Eggerthella lenta cultures in arginine-supplemented BHI medium: acidic metabolites at 48 h versus 6 h

Eggerthella lenta is an anaerobic gut actinobacterium that can use arginine as an energy source. It was grown in brain heart infusion medium supplemented with L-arginine. Whole cultures, cells and medium together, were extracted at 6 h and 48 h and measured by C18 LC-MS in negative mode.

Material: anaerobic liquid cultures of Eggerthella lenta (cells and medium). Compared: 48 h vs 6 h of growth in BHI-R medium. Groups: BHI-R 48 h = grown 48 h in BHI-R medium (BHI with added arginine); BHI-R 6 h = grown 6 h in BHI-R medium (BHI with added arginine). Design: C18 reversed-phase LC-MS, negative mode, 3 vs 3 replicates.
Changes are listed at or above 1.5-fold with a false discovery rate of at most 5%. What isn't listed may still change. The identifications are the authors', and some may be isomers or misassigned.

Of 57 compounds tested, 4 were higher and 5 lower in “BHI-R 48 h” than in “BHI-R 6 h”.

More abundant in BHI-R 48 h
molecule	fold change	replicates agreeing
4-Hydroxyphenylacetic acid	2.6×	3/3
Caprylic acid	1.7×	3/3
3-Hydroxydecanoic acid	1.6×	3/3
Phenyllactic acid	1.6×	3/3

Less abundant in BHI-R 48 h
compound	fold change	replicates agreeing
Ribothymidine	11×	3/3
3-Methyladipic acid	2.3×	3/3
2-Hydroxyisobutyric acid	1.6×	3/3
Azelaic acid	1.6×	3/3
Indoleacetic acid	1.5×	3/3

A few features change with time. 4-Hydroxyphenylacetic acid, a product of bacterial tyrosine metabolism, rises the most, and ribothymidine shows the strongest decline.